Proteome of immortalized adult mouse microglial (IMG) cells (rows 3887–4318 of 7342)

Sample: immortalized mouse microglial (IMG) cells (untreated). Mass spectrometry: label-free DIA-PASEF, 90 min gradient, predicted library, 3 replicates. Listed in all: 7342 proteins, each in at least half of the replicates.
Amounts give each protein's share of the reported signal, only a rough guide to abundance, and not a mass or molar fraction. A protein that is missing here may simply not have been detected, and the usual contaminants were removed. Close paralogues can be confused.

Rabepk – Rab9 effector protein with kelch motifs; 33 ppm
Zfp26 – Zinc finger protein 26; 33 ppm
Nsun5 – 28S rRNA (cytosine-C(5))-methyltransferase; 33 ppm
Toe1 – Target of EGR1 protein 1; 33 ppm
Ankle2 – Ankyrin repeat and LEM domain-containing protein 2; 33 ppm
Cpsf4 – Cleavage and polyadenylation specificity factor subunit 4; 33 ppm
Ezh2 – Histone-lysine N-methyltransferase EZH2; 33 ppm
Ndufc2 – NADH dehydrogenase [ubiquinone] 1 subunit C2; 33 ppm
Vps53 – Vacuolar protein sorting-associated protein 53 homolog; 33 ppm
Gpalpp1 – GPALPP motifs-containing protein 1; 33 ppm
Thada – tRNA (32-2'-O)-methyltransferase regulator THADA; 33 ppm
Sirt5 – NAD-dependent protein deacylase sirtuin-5, mitochondrial; 33 ppm
C5ar1 – C5a anaphylatoxin chemotactic receptor 1; 33 ppm
Rai1 – Retinoic acid-induced protein 1; 33 ppm
Ints1 – Integrator complex subunit 1; 33 ppm
Golph3 – Golgi phosphoprotein 3; 33 ppm
Dpep2 – Dipeptidase 2; 33 ppm
Guk1 – Guanylate kinase; 33 ppm
Dtd2 – D-aminoacyl-tRNA deacylase 2; 33 ppm
Bola1 – BolA-like protein 1; 33 ppm
Trip10 – Cdc42-interacting protein 4; 33 ppm
Aak1 – AP2-associated protein kinase 1; 33 ppm
Ube2j1 – Ubiquitin-conjugating enzyme E2 J1; 33 ppm
Dpy30 – Protein dpy-30 homolog; 33 ppm
Dohh – Deoxyhypusine hydroxylase; 33 ppm
Paip1 – Polyadenylate-binding protein-interacting protein 1; 33 ppm
Riok2 – Serine/threonine-protein kinase RIO2; 33 ppm
Pgm2l1 – Glucose 1,6-bisphosphate synthase; 33 ppm
Tgfb1 – Transforming growth factor beta-1 proprotein; 33 ppm
Ccdc134 – Coiled-coil domain-containing protein 134; 33 ppm
Aurkb – Aurora kinase B; 33 ppm
Snx10 – Sorting nexin-10; 33 ppm
Hspbp1 – Hsp70-binding protein 1; 33 ppm
Pycr1 – Pyrroline-5-carboxylate reductase 1, mitochondrial; 33 ppm
Kat8 – Histone acetyltransferase KAT8; 33 ppm
Pnpo – Pyridoxine-5'-phosphate oxidase; 33 ppm
Ppp2r5e – Serine/threonine-protein phosphatase 2A 56 kDa regulatory subunit epsilon isoform; 33 ppm
Ptpre – Receptor-type tyrosine-protein phosphatase epsilon; 33 ppm
Mrps12 – Small ribosomal subunit protein uS12m; 33 ppm
Naa20 – N-alpha-acetyltransferase 20; 33 ppm
Myo7a – Unconventional myosin-VIIa; 33 ppm
Cks2 – Cyclin-dependent kinases regulatory subunit 2; 33 ppm
Nufip1 – FMR1-interacting protein NUFIP1; 33 ppm
Vsir – V-type immunoglobulin domain-containing suppressor of T-cell activation; 33 ppm
Trappc6b – Trafficking protein particle complex subunit 6B; 32 ppm
Prkaca – cAMP-dependent protein kinase catalytic subunit alpha; 32 ppm
Vps50 – Syndetin; 32 ppm
Dym – Dymeclin; 32 ppm
Pphln1 – Periphilin-1; 32 ppm
Ube2o – (E3-independent) E2 ubiquitin-conjugating enzyme UBE2O; 32 ppm
Dlgap4 – Disks large-associated protein 4; 32 ppm
Iba57 – Iron-sulfur cluster assembly factor IBA57, mitochondrial; 32 ppm
Fancd2 – Fanconi anemia group D2 protein homolog; 32 ppm
Fam241a – Uncharacterized protein FAM241A; 32 ppm
Appl2 – DCC-interacting protein 13-beta; 32 ppm
Mef2a – Myocyte-specific enhancer factor 2A; 32 ppm
Rprd1b – Regulation of nuclear pre-mRNA domain-containing protein 1B; 32 ppm
Osbpl9 – Oxysterol-binding protein-related protein 9; 32 ppm
Tor2a – Torsin-2A; 32 ppm
Nt5c3a – Cytosolic 5'-nucleotidase 3A; 32 ppm
Ube2b – Ubiquitin-conjugating enzyme E2 B; 32 ppm
Gnl3l – Guanine nucleotide-binding protein-like 3-like protein; 32 ppm
Rbmx – RNA-binding motif protein, X chromosome; 32 ppm
Ube2a – Ubiquitin-conjugating enzyme E2 A; 32 ppm
Gnptg – N-acetylglucosamine-1-phosphotransferase subunit gamma; 32 ppm
Trip11 – Thyroid hormone receptor interactor 11; 32 ppm
Nr2c2ap – Nuclear receptor 2C2-associated protein; 32 ppm
Vps13d – Vacuolar protein sorting 13D; 32 ppm
Trappc12 – Trafficking protein particle complex subunit 12; 32 ppm
Akt1s1 – Proline-rich AKT1 substrate 1; 32 ppm
Tep1 – Telomerase protein component 1; 32 ppm
Slu7 – Pre-mRNA-splicing factor SLU7; 32 ppm
Tdg – G/T mismatch-specific thymine DNA glycosylase; 32 ppm
Cep76 – Centrosomal protein of 76 kDa; 32 ppm
Stau1 – Double-stranded RNA-binding protein Staufen homolog 1; 32 ppm
Ints9 – Integrator complex subunit 9; 32 ppm
Trub1 – Pseudouridylate synthase TRUB1; 32 ppm
Camkk2 – Calcium/calmodulin-dependent protein kinase kinase 2; 32 ppm
Tnpo2 – Transportin-2; 32 ppm
Cfp – Properdin; 32 ppm
Tpm4 – Tropomyosin alpha-4 chain; 32 ppm
Cox7c – Cytochrome c oxidase subunit 7C, mitochondrial; 32 ppm
Golga3 – Golgin subfamily A member 3; 32 ppm
Usp38 – Ubiquitin carboxyl-terminal hydrolase 38; 32 ppm
Abhd10 – Palmitoyl-protein thioesterase ABHD10, mitochondrial; 32 ppm
Runx1 – Runt-related transcription factor 1; 32 ppm
Nudt14 – Uridine diphosphate glucose pyrophosphatase NUDT14; 32 ppm
Ctu1 – Cytoplasmic tRNA 2-thiolation protein 1; 32 ppm
Diaph2 – Protein diaphanous homolog 2; 32 ppm
Aftph – Aftiphilin; 32 ppm
Atp6v0d2 – V-type proton ATPase subunit d 2; 32 ppm
Selenot – Thioredoxin reductase-like selenoprotein T; 32 ppm
Ercc2 – General transcription and DNA repair factor IIH helicase subunit XPD; 32 ppm
Ndufb7 – NADH dehydrogenase [ubiquinone] 1 beta subcomplex subunit 7; 32 ppm
Ppp4r3b – Serine/threonine-protein phosphatase 4 regulatory subunit 3B; 32 ppm
Polr3b – DNA-directed RNA polymerase III subunit RPC2; 32 ppm
Cklf – Chemokine-like factor; 32 ppm
Rel – Proto-oncogene c-Rel; 32 ppm
Iqgap2 – Ras GTPase-activating-like protein IQGAP2; 32 ppm
Lzic – Protein LZIC; 32 ppm
Apobec1 – C->U-editing enzyme APOBEC-1; 32 ppm
Sqle – Squalene monooxygenase; 32 ppm
Setdb1 – Histone-lysine N-methyltransferase SETDB1; 31 ppm
Aldh7a1 – Alpha-aminoadipic semialdehyde dehydrogenase; 31 ppm
Dmxl1 – DmX-like protein 1; 31 ppm
Gstz1 – Maleylacetoacetate isomerase; 31 ppm
Lman2l – VIP36-like protein; 31 ppm
Agl – Glycogen debrancher; 31 ppm
Rmnd1 – Required for meiotic nuclear division protein 1 homolog; 31 ppm
Ppil3 – Peptidyl-prolyl cis-trans isomerase-like 3; 31 ppm
Tbcc – Tubulin-specific chaperone C; 31 ppm
Slc35a1 – CMP-sialic acid transporter; 31 ppm
D8Ertd738e – Leydig cell tumor 10 kDa protein homolog; 31 ppm
Pdpr – Pyruvate dehydrogenase phosphatase regulatory subunit, mitochondrial; 31 ppm
Csf2ra – Granulocyte-macrophage colony-stimulating factor receptor subunit alpha; 31 ppm
Psmf1 – Proteasome inhibitor PI31 subunit; 31 ppm
Sh2b2 – SH2B adapter protein 2; 31 ppm
Ccdc50 – Coiled-coil domain-containing protein 50; 31 ppm
Mios – GATOR2 complex protein MIOS; 31 ppm
Commd5 – COMM domain-containing protein 5; 31 ppm
Fsaf1 – 40S small subunit processome assembly factor 1; 31 ppm
Inpp5k – Inositol polyphosphate 5-phosphatase K; 31 ppm
Ppp2r2d – Serine/threonine-protein phosphatase 2A 55 kDa regulatory subunit B delta isoform; 31 ppm
Snap29 – Synaptosomal-associated protein 29; 31 ppm
Sestd1 – SEC14 domain and spectrin repeat-containing protein 1; 31 ppm
Tubgcp2 – Gamma-tubulin complex component 2; 31 ppm
Ndufb5 – NADH dehydrogenase [ubiquinone] 1 beta subcomplex subunit 5, mitochondrial; 31 ppm
Ercc3 – General transcription and DNA repair factor IIH helicase/translocase subunit XPB; 31 ppm
Ints14 – Integrator complex subunit 14; 31 ppm
Rnf14 – E3 ubiquitin-protein ligase RNF14; 31 ppm
Zwilch – Protein zwilch homolog; 31 ppm
Tax1bp3 – Tax1-binding protein 3; 31 ppm
Gm14326 – Predicted gene 14399; 31 ppm
Foxk2 – Forkhead box protein K2; 31 ppm
Apaf1 – Apoptotic protease-activating factor 1; 31 ppm
Ktn1 – Kinectin; 31 ppm
Ndufb6 – NADH dehydrogenase [ubiquinone] 1 beta subcomplex subunit 6; 31 ppm
Rusf1 – RUS family member 1; 31 ppm
Ninj1 – Ninjurin-1; 31 ppm
Flad1 – FAD synthase; 31 ppm
Itgav – Integrin alpha-V; 31 ppm
Gspt2 – Eukaryotic peptide chain release factor GTP-binding subunit ERF3B; 31 ppm
Rfx1 – MHC class II regulatory factor RFX1; 31 ppm
Ankmy2 – Ankyrin repeat and MYND domain-containing protein 2; 31 ppm
Alg11 – GDP-Man:Man(3)GlcNAc(2)-PP-Dol alpha-1,2-mannosyltransferase; 31 ppm
4931406C07Rik – RIKEN cDNA 4931406C07 gene; 31 ppm
Nelfa – Negative elongation factor A; 31 ppm
Itgb5 – Integrin beta-5; 31 ppm
Ogfod3 – 2-oxoglutarate and iron-dependent oxygenase domain-containing protein 3; 31 ppm
Hsd17b7 – 3-keto-steroid reductase/17-beta-hydroxysteroid dehydrogenase 7; 31 ppm
Mrpl51 – Large ribosomal subunit protein mL51; 31 ppm
Pop7 – Ribonuclease P protein subunit p20; 31 ppm
Rmc1 – Regulator of MON1-CCZ1 complex; 31 ppm
Iqgap3 – IQ motif-containing GTPase-activating protein 3; 31 ppm
Q80WR5 – UPF0688 protein C1orf174 homolog; 31 ppm
Atg2b – Autophagy-related protein 2 homolog B; 30 ppm
Malsu1 – Mitochondrial assembly of ribosomal large subunit protein 1; 30 ppm
Exoc7 – Exocyst complex component 7; 30 ppm
Gnpda2 – Glucosamine-6-phosphate deaminase 2; 30 ppm
Tgs1 – Trimethylguanosine synthase; 30 ppm
Glmn – Glomulin; 30 ppm
Tyk2 – Non-receptor tyrosine-protein kinase TYK2; 30 ppm
Slc30a7 – Zinc transporter 7; 30 ppm
Unc45a – Protein unc-45 homolog A; 30 ppm
Ikzf3 – Zinc finger protein Aiolos; 30 ppm
Pex16 – Peroxisomal membrane protein PEX16; 30 ppm
Ptpn7 – Tyrosine-protein phosphatase non-receptor type 7; 30 ppm
Pbk – Lymphokine-activated killer T-cell-originated protein kinase; 30 ppm
Prkab1 – 5'-AMP-activated protein kinase subunit beta-1; 30 ppm
Sde2 – Splicing regulator SDE2; 30 ppm
Gm42715 – Snf2-related CREBBP activator protein; 30 ppm
Angel2 – Protein angel homolog 2; 30 ppm
Slc39a11 – Zinc transporter ZIP11; 30 ppm
Chkb – Choline/ethanolamine kinase; 30 ppm
Pml – Protein PML; 30 ppm
Snx18 – Sorting nexin-18; 30 ppm
Fam114a2 – Protein FAM114A2; 30 ppm
Med1 – Mediator of RNA polymerase II transcription subunit 1; 30 ppm
Zyg11b – Protein zyg-11 homolog B; 30 ppm
Fcgr2 – Low affinity immunoglobulin gamma Fc region receptor II; 30 ppm
2700062C07Rik – RIKEN cDNA 2700062C07 gene; 30 ppm
Gtf2h4 – General transcription factor IIH subunit 4; 30 ppm
Ogfod1 – Prolyl 3-hydroxylase OGFOD1; 30 ppm
Ntan1 – Protein N-terminal asparagine amidohydrolase; 30 ppm
Fndc3b – Fibronectin type III domain-containing protein 3B; 30 ppm
Mbd2 – Methyl-CpG-binding domain protein 2; 30 ppm
Jagn1 – Protein jagunal homolog 1; 30 ppm
Arhgap9 – ArhGAP9; 30 ppm
Wbp4 – WW domain-binding protein 4; 30 ppm
Rnf2 – E3 ubiquitin-protein ligase RING2; 30 ppm
Cnot10 – CCR4-NOT transcription complex subunit 10; 30 ppm
Cbll1 – E3 ubiquitin-protein ligase Hakai; 30 ppm
Esyt2 – Extended synaptotagmin-2; 30 ppm
Ubr1 – E3 ubiquitin-protein ligase UBR1; 30 ppm
Pomt1 – Protein O-mannosyl-transferase 1; 30 ppm
Golph3l – Golgi phosphoprotein 3-like; 30 ppm
Smc6 – Structural maintenance of chromosomes protein 6; 30 ppm
Gins3 – DNA replication complex GINS protein PSF3; 30 ppm
Nubpl – Iron-sulfur cluster transfer protein NUBPL; 30 ppm
Cgas – Cyclic GMP-AMP synthase; 30 ppm
Rwdd4 – RWD domain-containing protein 4; 30 ppm
Ube2g1 – Ubiquitin-conjugating enzyme E2 G1; 30 ppm
Ptp4a2 – Protein tyrosine phosphatase type IVA 2; 30 ppm
Aoah – Acyloxyacyl hydrolase; 30 ppm
Mlkl – Mixed lineage kinase domain-like protein; 30 ppm
Cip2a – Protein CIP2A; 30 ppm
Kidins220 – Kinase D-interacting substrate 220; 30 ppm
Rhoc – Rho-related GTP-binding protein RhoC; 30 ppm
Ciao3 – Cytosolic iron-sulfur assembly component 3; 30 ppm
Zbtb7a – Zinc finger and BTB domain-containing protein 7A; 30 ppm
Arid4a – AT-rich interactive domain-containing protein 4A; 30 ppm
Sun1 – SUN domain-containing protein 1; 30 ppm
Zmiz1 – Zinc finger MIZ domain-containing protein 1; 30 ppm
Use1 – Vesicle transport protein USE1; 30 ppm
Wdfy1 – WD repeat and FYVE domain-containing protein 1; 30 ppm
Med16 – Mediator of RNA polymerase II transcription subunit 16; 30 ppm
Pdp2 – [Pyruvate dehydrogenase [acetyl-transferring]]-phosphatase 2, mitochondrial; 30 ppm
Ap1s1 – AP-1 complex subunit sigma-1A; 30 ppm
Rdh14 – Retinol dehydrogenase 14; 30 ppm
Slc4a7 – Sodium bicarbonate cotransporter 3; 30 ppm
Ift140 – Intraflagellar transport protein 140 homolog; 30 ppm
Aifm2 – Ferroptosis suppressor protein 1; 30 ppm
Mpp7 – MAGUK p55 subfamily member 7; 30 ppm
Igsf6 – Immunoglobulin superfamily member 6; 30 ppm
Slc35e1 – Solute carrier family 35 member E1; 30 ppm
Mtrf1l – Peptide chain release factor 1-like, mitochondrial; 30 ppm
Capn1 – Calpain-1 catalytic subunit; 30 ppm
Stard3nl – STARD3 N-terminal-like protein; 29 ppm
Pik3cd – Phosphatidylinositol 4,5-bisphosphate 3-kinase catalytic subunit delta isoform; 29 ppm
Cln5 – Bis(monoacylglycero)phosphate synthase CLN5; 29 ppm
Setd1a – Histone-lysine N-methyltransferase SETD1A; 29 ppm
Osbpl11 – Oxysterol-binding protein-related protein 11; 29 ppm
Dhrs9 – Dehydrogenase/reductase SDR family member 9; 29 ppm
Fiz1 – Flt3-interacting zinc finger protein 1; 29 ppm
Snx7 – Sorting nexin-7; 29 ppm
Supt3 – SPT3, SAGA and STAGA complex component; 29 ppm
Psd4 – PH and SEC7 domain-containing protein 4; 29 ppm
Spast – Spastin; 29 ppm
Anapc5 – Anaphase-promoting complex subunit 5; 29 ppm
Ctbs – Di-N-acetylchitobiase; 29 ppm
Retsat – All-trans-retinol 13,14-reductase; 29 ppm
Mtmr9 – Myotubularin-related protein 9; 29 ppm
Slc4a1ap – Solute carrier family 4 (anion exchanger), member 1, adaptor protein; 29 ppm
Ppic – Peptidyl-prolyl cis-trans isomerase C; 29 ppm
Ttf2 – Transcription termination factor 2; 29 ppm
Armh3 – Armadillo-like helical domain-containing protein 3; 29 ppm
Usp25 – Ubiquitin carboxyl-terminal hydrolase 25; 29 ppm
Suds3 – Sin3 histone deacetylase corepressor complex component SDS3; 29 ppm
Pex11b – Peroxisomal membrane protein 11B; 29 ppm
Usp48 – Ubiquitin carboxyl-terminal hydrolase 48; 29 ppm
Atf3 – Cyclic AMP-dependent transcription factor ATF-3; 29 ppm
Cfl2 – Cofilin-2; 29 ppm
Pik3r1 – Phosphatidylinositol 3-kinase regulatory subunit alpha; 29 ppm
Zdhhc3 – Palmitoyltransferase ZDHHC3; 29 ppm
8030462N17Rik – RIKEN cDNA 8030462N17 gene; 29 ppm
Ctnna1 – Catenin alpha-1; 29 ppm
Fnbp1l – Formin-binding protein 1-like; 29 ppm
Adam9 – Disintegrin and metalloproteinase domain-containing protein 9; 29 ppm
Samtor – S-adenosylmethionine sensor upstream of mTORC1; 29 ppm
Pkn2 – Serine/threonine-protein kinase N2; 29 ppm
Smarcal1 – SWI/SNF-related matrix-associated actin-dependent regulator of chromatin subfamily A-like protein 1; 29 ppm
Limd1 – LIM domain-containing protein 1; 29 ppm
Ppm1h – Protein phosphatase 1H; 29 ppm
Vps33b – Vacuolar protein sorting-associated protein 33B; 29 ppm
Adam8 – Disintegrin and metalloproteinase domain-containing protein 8; 29 ppm
Sumf1 – Formylglycine-generating enzyme; 29 ppm
Ufc1 – Ubiquitin-fold modifier-conjugating enzyme 1; 29 ppm
Vars2 – Valine--tRNA ligase, mitochondrial; 29 ppm
Map6 – Microtubule-associated protein 6; 29 ppm
Pdpk1 – 3-phosphoinositide-dependent protein kinase 1; 29 ppm
Arl14ep – ARL14 effector protein; 29 ppm
Sbf1 – Myotubularin-related protein 5; 29 ppm
Nfkb2 – Nuclear factor NF-kappa-B p100 subunit; 29 ppm
Reep4 – Receptor expression-enhancing protein 4; 29 ppm
Pigg – GPI ethanolamine phosphate transferase 2; 29 ppm
Leng8 – Leukocyte receptor cluster member 8 homolog; 29 ppm
Pgrmc2 – Membrane-associated progesterone receptor component 2; 29 ppm
Stag1 – Cohesin subunit SA-1; 29 ppm
Gatb – Glutamyl-tRNA(Gln) amidotransferase subunit B, mitochondrial; 29 ppm
Slc30a6 – Zinc transporter 6; 29 ppm
Mlst8 – Target of rapamycin complex subunit LST8; 29 ppm
Trem2 – Triggering receptor expressed on myeloid cells 2; 29 ppm
Rmdn1 – Regulator of microtubule dynamics protein 1; 29 ppm
Aldh3a2 – Aldehyde dehydrogenase family 3 member A2; 29 ppm
Sh3bp1 – SH3 domain-binding protein 1; 29 ppm
Lat2 – Linker for activation of T-cells family member 2; 29 ppm
Mrps21 – Small ribosomal subunit protein bS21m; 29 ppm
Akap13 – A-kinase anchor protein 13; 29 ppm
Srek1ip1 – Protein SREK1IP1; 29 ppm
Sfr1 – Swi5-dependent recombination DNA repair protein 1 homolog; 29 ppm
Exoc8 – Exocyst complex component 8; 29 ppm
Zcchc10 – Zinc finger CCHC domain-containing protein 10; 29 ppm
Wdr76 – WD repeat-containing protein 76; 29 ppm
Actr8 – Actin-related protein 8; 29 ppm
Usp16 – Ubiquitin carboxyl-terminal hydrolase 16; 29 ppm
Nsrp1 – Nuclear speckle splicing regulatory protein 1; 29 ppm
Ino80 – Chromatin-remodeling ATPase INO80; 29 ppm
Nr3c1 – Glucocorticoid receptor; 29 ppm
Rbm45 – RNA-binding protein 45; 29 ppm
Vma12 – Vacuolar ATPase assembly protein VMA12; 29 ppm
Map2k4 – Dual specificity mitogen-activated protein kinase kinase 4; 29 ppm
Chtf18 – Chromosome transmission fidelity protein 18 homolog; 29 ppm
Dock5 – Dedicator of cytokinesis protein 5; 29 ppm
Pik3cg – Phosphatidylinositol 4,5-bisphosphate 3-kinase catalytic subunit gamma isoform; 29 ppm
Stam – Signal transducing adapter molecule 1; 29 ppm
Map4k1 – Mitogen-activated protein kinase kinase kinase kinase 1; 29 ppm
Gss – Glutathione synthetase; 28 ppm
Ibtk – Inhibitor of Bruton tyrosine kinase; 28 ppm
Med12 – Mediator of RNA polymerase II transcription subunit 12; 28 ppm
Prkch – Protein kinase C eta type; 28 ppm
Mug2 – Murinoglobulin-2; 28 ppm
Rmnd5a – E3 ubiquitin-protein ligase RMND5A; 28 ppm
Fgd4 – FYVE, RhoGEF and PH domain-containing protein 4; 28 ppm
Kdm4a – Lysine-specific demethylase 4A; 28 ppm
Pih1d1 – PIH1 domain-containing protein 1; 28 ppm
Cyp27a1 – Sterol 26-hydroxylase, mitochondrial; 28 ppm
Lrch3 – DISP complex protein LRCH3; 28 ppm
Bckdhb – 2-oxoisovalerate dehydrogenase subunit beta, mitochondrial; 28 ppm
Atp5pf – ATP synthase peripheral stalk subunit F6, mitochondrial; 28 ppm
Ddx49 – Probable ATP-dependent RNA helicase DDX49; 28 ppm
Blnk – B-cell linker protein; 28 ppm
Gtf2h3 – General transcription factor IIH subunit 3; 28 ppm
Scfd2 – Sec1 family domain-containing protein 2; 28 ppm
Mettl3 – N(6)-adenosine-methyltransferase catalytic subunit METTL3; 28 ppm
Apobec3 – DNA dC->dU-editing enzyme APOBEC-3; 28 ppm
Paox – Peroxisomal N(1)-acetyl-spermine/spermidine oxidase; 28 ppm
Ensa – Alpha-endosulfine; 28 ppm
Cmc2 – COX assembly mitochondrial protein 2 homolog; 28 ppm
Ascc2 – Activating signal cointegrator 1 complex subunit 2; 28 ppm
App – Amyloid-beta precursor protein; 28 ppm
Cpt1a – Carnitine O-palmitoyltransferase 1, liver isoform; 28 ppm
Rnpc3 – RNA-binding region-containing protein 3; 28 ppm
Foxp1 – Forkhead box protein P1; 28 ppm
Phrf1 – PHD and RING finger domain-containing protein 1; 28 ppm
Zeb2 – Zinc finger E-box-binding homeobox 2; 28 ppm
Nedd1 – Protein NEDD1; 28 ppm
Rad18 – E3 ubiquitin-protein ligase RAD18; 28 ppm
Haus6 – HAUS augmin-like complex, subunit 6; 28 ppm
Pex2 – Peroxin-2; 28 ppm
Parg – Poly(ADP-ribose) glycohydrolase; 28 ppm
Ddhd2 – Triacylglycerol hydrolase DDHD2; 28 ppm
Mcm3ap – Germinal-center associated nuclear protein; 28 ppm
Hs2st1 – Heparan sulfate 2-O-sulfotransferase 1; 28 ppm
Pacc1 – Proton-activated chloride channel; 28 ppm
Hdac6 – Protein deacetylase HDAC6; 28 ppm
Naa16 – N-alpha-acetyltransferase 16, NatA auxiliary subunit; 28 ppm
Mllt1 – Btk-PH-domain binding protein; 28 ppm
Slc27a1 – Long-chain fatty acid transport protein 1; 28 ppm
Gdap2 – Ganglioside-induced differentiation-associated protein 2; 28 ppm
Agap3 – Arf-GAP with GTPase, ANK repeat and PH domain-containing protein 3; 28 ppm
Fabp3 – Fatty acid-binding protein, heart; 28 ppm
Gtpbp3 – 5-taurinomethyluridine-[tRNA] synthase subunit GTPB3, mitochondrial; 28 ppm
Lrch1 – Leucine-rich repeat and calponin homology domain-containing protein 1; 28 ppm
Ormdl1 – ORM1-like protein 1; 28 ppm
Mbtps2 – Membrane-bound transcription factor site-2 protease; 28 ppm
Tmem222 – Transmembrane protein 222; 28 ppm
Akt2 – RAC-beta serine/threonine-protein kinase; 28 ppm
Bmp2k – BMP-2-inducible protein kinase; 28 ppm
Dennd4a – DENN/MADD domain-containing 4A; 28 ppm
Virma – Protein virilizer homolog; 28 ppm
Lrba – Lipopolysaccharide-responsive and beige-like anchor protein; 28 ppm
Trappc5 – Trafficking protein particle complex subunit 5; 28 ppm
Pym1 – Partner of Y14 and mago; 28 ppm
Itpr2 – Inositol 1,4,5-trisphosphate-gated calcium channel ITPR2; 28 ppm
Irgq – Immunity-related GTPase family Q protein; 28 ppm
Arl15 – ADP-ribosylation factor-like protein 15; 28 ppm
Sfxn2 – Sideroflexin-2; 28 ppm
Vcpkmt – Protein N-lysine methyltransferase METTL21D; 28 ppm
Tbc1d9b – TBC1 domain family member 9B; 28 ppm
Chmp2a – Charged multivesicular body protein 2a; 28 ppm
Armc1 – Armadillo repeat-containing protein 1; 28 ppm
Txnrd3 – Thioredoxin reductase 3; 28 ppm
Med13 – Mediator of RNA polymerase II transcription subunit 13; 28 ppm
Atg2a – Autophagy-related protein 2 homolog A; 28 ppm
Arl6ip4 – ADP-ribosylation factor-like protein 6-interacting protein 4; 28 ppm
Atpaf2 – ATP synthase mitochondrial F1 complex assembly factor 2; 28 ppm
Stard7 – StAR-related lipid transfer protein 7, mitochondrial; 28 ppm
Gpx1 – Glutathione peroxidase 1; 28 ppm
Nme4 – Nucleoside diphosphate kinase, mitochondrial; 28 ppm
Coq8b – Atypical kinase COQ8B, mitochondrial; 28 ppm
Pithd1 – PITH domain-containing protein 1; 28 ppm
Ankrd13a – Ankyrin repeat domain-containing protein 13A; 27 ppm
Smc5 – Structural maintenance of chromosomes protein 5; 27 ppm
Mrpl10 – Large ribosomal subunit protein uL10m; 27 ppm
Chp1 – Calcineurin B homologous protein 1; 27 ppm
Cdca8 – Borealin; 27 ppm
Btf3l4 – Transcription factor BTF3 homolog 4; 27 ppm
Mthfsl – 5-formyltetrahydrofolate cyclo-ligase; 27 ppm
Tcp11l2 – T-complex protein 11-like protein 2; 27 ppm
Rai14 – Ankycorbin; 27 ppm
Zkscan1 – Zinc finger protein with KRAB and SCAN domains 1; 27 ppm
Tia1 – Cytotoxic granule associated RNA binding protein TIA1; 27 ppm
Kti12 – Protein KTI12 homolog; 27 ppm
Pnpla6 – Patatin-like phospholipase domain-containing protein 6; 27 ppm
Chek2 – Serine/threonine-protein kinase Chk2; 27 ppm
Orc2 – Origin recognition complex subunit 2; 27 ppm
Tmem104 – Transmembrane protein 104; 27 ppm
Klc4 – Kinesin light chain 4; 27 ppm
Nelfcd – Negative elongation factor D; 27 ppm
Tp53rkb – EKC/KEOPS complex subunit Tp53rkb; 27 ppm
Uba7 – Ubiquitin-like modifier-activating enzyme 7; 27 ppm
Atf1 – Cyclic AMP-dependent transcription factor ATF-1; 27 ppm
Tnfrsf1b – Tumor necrosis factor receptor superfamily member 1B; 27 ppm
Aph1a – Gamma-secretase subunit APH-1A; 27 ppm
Glipr1 – Glioma pathogenesis-related protein 1; 27 ppm
Sgsh – Heparan N-sulfatase; 27 ppm
Fars2 – Phenylalanine--tRNA ligase, mitochondrial; 27 ppm
Nudcd3 – NudC domain-containing protein 3; 27 ppm
Add1 – Alpha-adducin; 27 ppm
Stx17 – Syntaxin-17; 27 ppm
Znf771 – Zinc finger protein 771; 27 ppm
Crybg3 – Beta/gamma crystallin domain-containing protein 3; 27 ppm
Slc25a46 – Mitochondrial outer membrane protein SLC25A46; 27 ppm
P3h1 – Prolyl 3-hydroxylase 1; 27 ppm
Brd1 – Bromodomain-containing protein 1; 27 ppm
Med23 – Mediator of RNA polymerase II transcription subunit 23; 27 ppm
Afg2b – ATPase family gene 2 protein homolog B; 27 ppm
Heatr5b – HEAT repeat-containing protein 5B; 27 ppm
Vti1a – Vesicle transport through interaction with t-SNAREs homolog 1A; 27 ppm
Chd2 – Chromodomain-helicase-DNA-binding protein 2; 27 ppm
Smarcad1 – SWI/SNF-related matrix-associated actin-dependent regulator of chromatin subfamily A containing DEAD/H box 1; 27 ppm
Chmp5 – Charged multivesicular body protein 5; 27 ppm
Kcmf1 – E3 ubiquitin-protein ligase KCMF1; 27 ppm
Commd1 – COMM domain-containing protein 1; 27 ppm
Mrpl42 – Large ribosomal subunit protein mL42; 27 ppm
Stx2 – Syntaxin-2; 27 ppm
Pid1 – PTB-containing, cubilin and LRP1-interacting protein; 27 ppm
Eepd1 – Endonuclease/exonuclease/phosphatase family domain-containing protein 1; 27 ppm
Dcun1d5 – DCN1-like protein 5; 27 ppm
Cnnm3 – Metal transporter CNNM3; 27 ppm
Tmem230 – Transmembrane protein 230; 27 ppm
Klhl22 – Kelch-like protein 22; 27 ppm